== LisH domain and HEAT repeat-containing protein KIAA1468 (2310035C23Rik), Mus musculus [E9QM90] ==

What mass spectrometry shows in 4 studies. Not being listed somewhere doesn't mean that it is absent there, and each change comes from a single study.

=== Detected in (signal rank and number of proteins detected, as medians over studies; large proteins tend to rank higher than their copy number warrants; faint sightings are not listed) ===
• ML-1 cells	rank 1700 of 7000 (1 study)

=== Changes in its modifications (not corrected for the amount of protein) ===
• S193 phosphorylation (A0A087WSS1): cultured hippocampal neurons from mouse embryos (DIV21) | high KCl (56 mM, 5 min) vs low KCl (5.6 mM, 5 min) | 1.5x higher (n=4)
• S193 phosphorylation (E9QM90): quiescent primary lung fibroblasts from mice, grown to confluence in culture | 32 °C vs 37 °C, both in 350 mOsm/l medium | 1.3x higher (n=2)
• S398 phosphorylation (A0A087WSS1): cultured hippocampal neurons from mouse embryos (DIV21) | high KCl (56 mM, 5 min) vs low KCl (5.6 mM, 5 min) | 1.6x lower (n=4)
• S403 phosphorylation (A0A087WSS1): cultured hippocampal neurons from mouse embryos (DIV21) | high KCl (56 mM, 5 min) vs low KCl (5.6 mM, 5 min) | 1.5x lower (n=4)
• T200 phosphorylation (E9QM90): hippocampus of adult male C57BL/6N mice | pilocarpine-induced status epilepticus vs mock treatment, both 4 h after, diazepam given to both | 1.7x higher (n=4)